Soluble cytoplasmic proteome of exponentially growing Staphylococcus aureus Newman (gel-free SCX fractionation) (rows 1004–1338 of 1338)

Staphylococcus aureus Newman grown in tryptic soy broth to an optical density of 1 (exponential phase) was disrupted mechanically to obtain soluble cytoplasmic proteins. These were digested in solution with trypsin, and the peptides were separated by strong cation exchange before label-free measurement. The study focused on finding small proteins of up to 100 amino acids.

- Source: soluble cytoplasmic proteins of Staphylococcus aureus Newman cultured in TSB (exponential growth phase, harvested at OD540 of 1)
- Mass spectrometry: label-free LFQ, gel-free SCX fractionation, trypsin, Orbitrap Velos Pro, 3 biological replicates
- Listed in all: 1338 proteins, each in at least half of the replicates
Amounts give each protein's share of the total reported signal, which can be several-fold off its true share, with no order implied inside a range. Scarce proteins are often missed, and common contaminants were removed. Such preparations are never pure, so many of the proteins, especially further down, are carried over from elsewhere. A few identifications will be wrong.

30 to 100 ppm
hypothetical protein NWMN_0030 (gi|151220242); hypothetical protein NWMN_0079 (gi|151220291); oligopeptide ABC transporter ATP-binding protein (gi|151220355); hypothetical protein NWMN_0188 (gi|151220400); hypothetical protein NWMN_0347 (gi|151220559); hypothetical protein NWMN_0376 (gi|151220588); type I restriction modification system, site specificity determination subunit (gi|151220611); acetyltransferase, GNAT family protein (gi|151220653); transcriptional regulator CtsR (gi|151220696); hypothetical protein NWMN_0526 (gi|151220738); hypothetical protein NWMN_0587 (gi|151220799); hypothetical protein NWMN_0706 (gi|151220918); extracellular matrix and plasma binding protein (gi|151220970); nitroreductase family protein (gi|151220985); diacylglycerol glucosyltransferase (gi|151221099); hypothetical protein NWMN_0925 (gi|151221137); phage anti-repressor protein (gi|151221207); ribonuclease HIII (gi|151221263); hypothetical protein NWMN_1133 (gi|151221345); tetrahydrodipicolinate acetyltransferase (gi|151221520); BirA bifunctional protein (gi|151221579); DNA polymerase III, alpha subunit (gi|151221809); hypothetical protein NWMN_1759 (gi|151221971); acetyltransferase, GNAT family protein (gi|151222145); lytic regulatory protein (gi|151222263); hypothetical protein NWMN_2160 (gi|151222372); hypothetical protein NWMN_2238 (gi|151222450); sortase (gi|151222638); PTS system, glucose-specific IIABC component (gi|151222649).
2-dehydropantoate 2-reductase (gi|151222709).

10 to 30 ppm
recombination protein F (gi|151220215); hypothetical protein NWMN_0013 (gi|151220225); metallo-beta-lactamase superfamily protein (gi|151220233); rRNA large subunit methyltransferase (gi|151220235); metallo-beta-lactamase superfamily protein (gi|151220240); hypothetical protein NWMN_0039 (gi|151220251); L-lactate permease (gi|151220266); hypothetical protein NWMN_0070 (gi|151220282); capsular polysaccharide synthesis enzyme CapB (gi|151220308); capsular polysaccharide biosynthesis protein CapE (gi|151220311); capsular polysaccharide synthesis enzyme CapG (gi|151220313); capsular polysaccharide biosynthesis protein CapO (gi|151220321); hypothetical protein NWMN_0120 (gi|151220332); isochorismatase (gi|151220343); hypothetical protein NWMN_0141 (gi|151220353); hypothetical protein NWMN_0155 (gi|151220367); hypothetical protein NWMN_0165 (gi|151220377); staphylocoagulase precursor (gi|151220378).
ABC transporter substrate-binding protein (gi|151220385); 6-phospho-beta-glucosidase (gi|151220412); ribokinase (gi|151220414); ABC transporter permease (gi|151220462); N-acetylmannosamine-6-phosphate 2-epimerase (gi|151220472); hypothetical protein NWMN_0267 (gi|151220479); hypothetical protein NWMN_0293 (gi|151220505); NADH-dependent flavin oxidoreductase Oye family protein (gi|151220527); hypothetical protein NWMN_0335 (gi|151220547); chromosome partioning ParB family protein (gi|151220565); hypothetical protein NWMN_0387 (gi|151220599); hypothetical protein NWMN_0413 (gi|151220625); hypothetical protein NWMN_0414 (gi|151220626); glutamate synthase subunit beta (gi|151220649); PTS system, trehalose-specific IIBC component (gi|151220650); alpha,alpha-phosphotrehalase (gi|151220651); DNA polymerase III delta subunit (gi|151220660); 4-diphosphocytidyl-2-C-methyl-D-erythritol kinase (gi|151220670).
2-amino-4-hydroxy-6- hydroxymethyldihydropteridine pyrophosphokinase (gi|151220690); GntR family regulatory protein (gi|151220692); hypothetical protein NWMN_0489 (gi|151220701); ribulokinase (gi|151220726); hypothetical protein NWMN_0520 (gi|151220732); glucosamine-6-phosphate isomerase (gi|151220744); hypothetical protein NWMN_0535 (gi|151220747); acetyl-CoA C-acetyltransferase VraB (gi|151220751); lipoate-protein ligase A protein (gi|151220764); hypothetical protein NWMN_0578 (gi|151220790); site-specific recombinase (gi|151220804); hypothetical protein NWMN_0600 (gi|151220812); hypothetical protein NWMN_0601 (gi|151220813); glycosyltransferase tagX (gi|151220822); penicillin-binding protein 4 (gi|151220824); hypothetical protein NWMN_0615 (gi|151220827); hypothetical protein NWMN_0620 (gi|151220832); hypothetical protein NWMN_0627 (gi|151220839).
ABC transporter ATP-binding protein VraF (gi|151220842); oxidoreductase (gi|151220869); hypothetical protein NWMN_0660 (gi|151220872); hypothetical protein NWMN_0663 (gi|151220875); fructose operon transcriptional regulator (gi|151220879); hypothetical protein NWMN_0671 (gi|151220883); hypothetical protein NWMN_0673 (gi|151220885); hypothetical protein NWMN_0679 (gi|151220891); ATP-dependent DNA helicase (gi|151220901); hypothetical protein NWMN_0693 (gi|151220905); hypothetical protein NWMN_0725 (gi|151220937); TPR domain-containing protein (gi|151220943); hypothetical protein NWMN_0755 (gi|151220967); ABC transporter ATP-binding protein (gi|151220992); hypothetical protein NWMN_0793 (gi|151221005); argininosuccinate synthase (gi|151221044); oligopeptide ABC transporter ATP-binding protein (gi|151221071); magnesium transporter (gi|151221091).
5 nucleotidase family protein (gi|151221106); 1,4-dihydroxy-2-naphthoate octaprenyltransferase (gi|151221123); hypothetical protein NWMN_0914 (gi|151221126); hypothetical protein NWMN_0943 (gi|151221155); integrase (gi|151221204); SpoU rRNA methylase family protein (gi|151221260); excinuclease ABC subunit C (gi|151221270); hypothetical protein NWMN_1085 (gi|151221297); glyoxalase (gi|151221317); peptide deformylase (gi|151221337); fatty acid biosynthesis transcriptional regulator (gi|151221350); ribonuclease HII (gi|151221366); hypothetical protein NWMN_1189 (gi|151221401); hypothetical protein NWMN_1190 (gi|151221402); hydrolase (gi|151221422); tRNA delta(2)-isopentenylpyrophosphate transferase (gi|151221423); hypothetical protein NWMN_1214 (gi|151221426); hypothetical protein NWMN_1220 (gi|151221432).
hypothetical protein NWMN_1228 (gi|151221440); phospholipase (gi|151221442); thermonuclease (gi|151221448); hypothetical protein NWMN_1271 (gi|151221483); anthranilate synthase component I (gi|151221491); hypothetical protein NWMN_1289 (gi|151221501); dihydrodipicolinate reductase (gi|151221519); hypothetical protein NWMN_1314 (gi|151221526); dihydrofolate reductase (gi|151221549); DNA replication protein DnaD (gi|151221576); 3-dehydroquinate synthase (gi|151221588); hypothetical protein NWMN_1390 (gi|151221602); integrase/recombinase XerD (gi|151221617); transcriptional regulator AraC family protein (gi|151221625); dihydrolipoamide dehydrogenase (gi|151221636); peptidase, rhomboid family protein (gi|151221664); hypothetical protein NWMN_1462 (gi|151221674); DNA polymerase III subunit delta (gi|151221701).
shikimate 5-dehydrogenase (gi|151221710); HAD superfamily hydrolase (gi|151221712); LamB/YcsF family protein (gi|151221718); acetyl-CoA biotin carboxylase (gi|151221719); hypothetical protein NWMN_1509 (gi|151221721); recombination factor protein RarA (gi|151221741); Holliday junction DNA helicase RuvB (gi|151221755); hypothetical protein NWMN_1545 (gi|151221757); uroporphyrinogen III synthase (gi|151221775); hypothetical protein NWMN_1570 (gi|151221782); replication initiation and membrane attachment protein (gi|151221790); aminotransferase, class V (gi|151221822); PTS system, N-acetylglucosamine-specific IIBC component (gi|151221831); acetyl-CoA synthetase (gi|151221838); tRNA (guanine-N(7)-)-methyltransferase (gi|151221853); ribosomal small subunit pseudouridine synthase A (gi|151221858); hypothetical protein NWMN_1648 (gi|151221860); hypothetical protein NWMN_1653 (gi|151221865).
accessory regulator Rot (gi|151221867); riboflavin synthase subunit alpha (gi|151221873); o-succinylbenzoic acid synthetase (gi|151221897); lantibiotic immunity protein F (gi|151221923); hypothetical protein NWMN_1727 (gi|151221939); DNA-binding response regulator (gi|151221952); A/G-specific adenine glycosylase (gi|151221972); glycosyltransferase (gi|151221978); hypothetical protein NWMN_1808 (gi|151222020); phage anti-repressor (gi|151222023); phage integrase (gi|151222026); prephenate dehydratase (gi|151222065); hypothetical protein NWMN_1862 (gi|151222074); GntR family regulatory protein (gi|151222082); hypothetical protein NWMN_1924 (gi|151222136); accessory gene regulator protein B (gi|151222155); hypothetical protein NWMN_1958 (gi|151222170); ketol-acid reductoisomerase (gi|151222174).
PemK family DNA-binding protein (gi|151222186); hypothetical protein NWMN_1993 (gi|151222205); low molecular weight protein-tyrosine-phosphatase (gi|151222231); Sua5/YciO/YrdC/YwlC family protein (gi|151222232); modification methylase HemK family protein (gi|151222233); hypothetical protein NWMN_2027 (gi|151222239); hypothetical protein NWMN_2044 (gi|151222256); 6-phospho-beta-galactosidase (gi|151222305); lactose phosphotransferase system repressor (gi|151222312); hypothetical protein NWMN_2115 (gi|151222327); hypothetical protein NWMN_2116 (gi|151222328); tRNA pseudouridine synthase A (gi|151222333); cobalt transporter ATP-binding subunit (gi|151222336); GCN5-related N-acetyltransferase (gi|151222369); molybdenum cofactor biosynthesis protein A (gi|151222380); molybdopterin-guanine dinucleotide biosynthesis protein MobA (gi|151222381); molybdopterin-guanine dinucleotide biosynthesis protein B (gi|151222384); molybdopterin biosynthesis MoeB (gi|151222388).
urease accessory protein UreE (gi|151222403); cell envelope-related transcriptional attenuator (gi|151222423); inositol monophosphatase family protein (gi|151222424); phosphosugar-binding transcriptional regulator (gi|151222437); hypothetical protein NWMN_2249 (gi|151222461); transcriptional regulator TetR family protein (gi|151222467); hypothetical protein NWMN_2269 (gi|151222481); pyridine nucleotide-disulfide oxidoreductase family protein (gi|151222486); transcriptional regulator AraC family protein (gi|151222493); transcriptional regulator DegU family protein (gi|151222503); hypothetical protein NWMN_2305 (gi|151222517); glycerate kinase (gi|151222543); hypothetical protein NWMN_2334 (gi|151222546); hypothetical protein NWMN_2335 (gi|151222547); glycine betaine/L-proline transport ATP-binding subunit (gi|151222559); para-nitrobenzyl esterase chain A (gi|151222562); hypothetical protein NWMN_2352 (gi|151222564); hypothetical protein NWMN_2376 (gi|151222588).
hypothetical protein NWMN_2384 (gi|151222596); fibronectin binding protein A precursor, partial (gi|151222611); hydrolase (gi|151222635); acetyltransferase, GNAT family protein (gi|151222639); hypothetical protein NWMN_2436 (gi|151222648); transcriptional regulator LysR family protein (gi|151222653); methylated-DNA-protein-cysteine methyltransferase (gi|151222659); aminotransferase, class I (gi|151222672); O-acetyltransferase OatA (gi|151222679); TetR family regulatory protein (gi|151222683); oxidoreductase (gi|151222690); hypothetical protein NWMN_2484 (gi|151222696); hypothetical protein NWMN_2491 (gi|151222703); alpha-acetolactate decarboxylase (gi|151222710); hypothetical protein NWMN_2508 (gi|151222720); DNA-binding response regulator (gi|151222736); hypothetical protein NWMN_2525 (gi|151222737); immunodominant antigen B (gi|151222749).
mannose-6-phosphate isomerase (gi|151222753); hypothetical protein NWMN_2553 (gi|151222765); hypothetical protein NWMN_2558 (gi|151222770); N-acetyltransferase family protein (gi|151222808); 16S rRNA methyltransferase GidB (gi|151222822); hypothetical protein NWMN_0989 (gi|229577669).

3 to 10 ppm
hypothetical protein NWMN_0029 (gi|151220241); hypothetical protein NWMN_0088 (gi|151220300); capsular polysaccharide synthesis enzyme CapC (gi|151220309); capsular polysaccharide synthesis enzyme CapF (gi|151220312); capsular polysaccharide biosynthesis protein CapI (gi|151220315); capsular polysaccharide biosynthesis protein CapP (gi|151220322); formate dehydrogenase (gi|151220333); 3-hydroxyacyl-CoA dehydrogenase FadB-like protein (gi|151220380); choloylglycine hydrolase family protein (gi|151220421); hypothetical protein NWMN_0258 (gi|151220470); lipoate-protein ligase A family protein (gi|151220532); hypothetical protein NWMN_0323 (gi|151220535); MarR family regulatory protein (gi|151220538); hypothetical protein NWMN_0415 (gi|151220627); N-acetylmuramoyl-L-alanine amidase AAA precursor (gi|151220641); hypothetical protein NWMN_0430 (gi|151220642); recombination protein RecR (gi|151220656); hypothetical protein NWMN_0455 (gi|151220667); hypothetical protein NWMN_0471 (gi|151220683); hypothetical protein NWMN_0559 (gi|151220771); iron compound ABC transporter iron compound-binding protein (gi|151220793); ABC transporter ATP-binding protein (gi|151220815); teichoic acid biosynthesis protein (gi|151220818); teichoic acid ABC transporter permease (gi|151220820); teichoic acid biosynthesis protein B (gi|151220821); hypothetical protein NWMN_0629 (gi|151220841); hypothetical protein NWMN_0648 (gi|151220860); hypothetical protein NWMN_0709 (gi|151220921); hypothetical protein NWMN_0768 (gi|151220980).
hypothetical protein NWMN_0797 (gi|151221009); oligopeptide ABC transporter permease (gi|151221069); oligopeptide transport ATP-binding protein (gi|151221070); hypothetical protein NWMN_0860 (gi|151221072); acetyltransferase, GNAT family protein (gi|151221135); autolysis and methicillin resistant-related protein FmtA (gi|151221138); hypothetical protein NWMN_0964 (gi|151221176); hypothetical protein NWMN_1131 (gi|151221343); sodium:alanine symporter family protein (gi|151221481); oxacillin resistance-related FmtC protein (gi|151221484); acylphosphatase (gi|151221527); hypothetical protein NWMN_1321 (gi|151221533); tRNA CCA-pyrophosphorylase (gi|151221580); hypothetical protein NWMN_1398 (gi|151221610); respiratory response protein SrrB (gi|151221611); alpha-D-1,4-glucosidase (gi|151221626); 5-formyltetrahydrofolate cyclo-ligase (gi|151221665); CBS domain-containing protein (gi|151221679); nicotinate (nicotinamide) nucleotide adenylyltransferase (gi|151221708); hypothetical protein NWMN_1510 (gi|151221722); N-acetylmuramoyl-L-alanine amidase (gi|151221746); glycerophosphoryl diester phosphodiesterase (gi|151221826); hypothetical protein NWMN_1640 (gi|151221852); polysaccharide biosynthesis protein (gi|151221859); hypothetical protein NWMN_1721 (gi|151221933); hypothetical protein NWMN_1761 (gi|151221973); ABC transporter ATP-binding protein (gi|151221975); phage tail fiber (gi|151221984); hypothetical protein NWMN_1788 (gi|151222000).
hypothetical protein NWMN_1790 (gi|151222002); hypothetical protein NWMN_1796 (gi|151222008); hypothetical protein NWMN_1798 (gi|151222010); hypothetical protein NWMN_1809 (gi|151222021); exonuclease (gi|151222044); staphopain thiol proteinase (gi|151222059); ABC transporter ATP-binding protein (gi|151222081); enterotoxin type A precursor (gi|151222095); hypothetical protein NWMN_1917 (gi|151222129); accessory gene regulator protein C (gi|151222157); sucrose operon repressor (gi|151222161); acetolactate synthase large subunit (gi|151222173); threonine dehydratase (gi|151222179); hypothetical protein NWMN_1991 (gi|151222203); cardiolipin synthetase (gi|151222204); NAD-dependent deacetylase (gi|151222313); formate dehydrogenase accessory protein (gi|151222392); acetyltransferase, GNAT family protein (gi|151222393); peptidase M20/M25/M40 family protein (gi|151222442); imidazolonepropionase (gi|151222443); gamma-hemolysin component C (gi|151222531); adenosylmethionine-8-amino-7-oxononanoate aminotransferase (gi|151222537); gluconate kinase (gi|151222614); cation-transporting ATPase E1-E2 family protein (gi|151222669); hypothetical protein NWMN_2493 (gi|151222705); precorrin-2 dehydrogenase (gi|151222729); ornithine carbamoyltransferase (gi|151222745); hypothetical protein NWMN_2546 (gi|151222758); glycosyl transferase, group 1 family protein (gi|151222759).
2-oxoglutarate/malate translocator (gi|151222804).

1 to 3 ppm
acyl-CoA dehydrogenase FadD-like protein (gi|151220381); transcriptional regulator, GntR family protein (gi|151220410); hypothetical protein NWMN_0419 (gi|151220631); hypothetical protein NWMN_0432 (gi|151220644); phosphotransferase mannnose-specific family component IIA (gi|151220833); lipase/esterase LipA (gi|151220836); hypothetical protein NWMN_0873 (gi|151221085); hypothetical protein NWMN_1363 (gi|151221575); hypothetical protein NWMN_1865 (gi|151222077); hypothetical protein NWMN_2018 (gi|151222230); urocanate hydratase (gi|151222444); biotin synthase (gi|151222536); hypothetical protein NWMN_2385 (gi|151222597).